== Phosphoserine phosphatase (PSPH) in Equus caballus ==

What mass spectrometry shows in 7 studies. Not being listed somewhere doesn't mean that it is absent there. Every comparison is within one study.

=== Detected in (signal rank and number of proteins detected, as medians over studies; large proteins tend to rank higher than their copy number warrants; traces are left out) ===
right atrium; rank 1200 of 3900 (2 studies, 610 to 1800)
endometrium; rank 870 of 2000 (1 study)
left ventricle; rank 1200 of 3600 (2 studies, 560 to 1900)
left atrium; rank 1200 of 3100 (3 studies, 660 to 1800)
right ventricle; rank 1600 of 4600 (1 study)
articular cartilage; rank 1400 of 3000 (1 study)
myofibroblasts; rank 1700 of 3200 (1 study)
superficial digital flexor tendon; rank 2400 of 4600 (1 study)
common digital extensor tendon; rank 2400 of 3800 (1 study)
deep digital flexor tendon; rank 2600 of 3900 (1 study)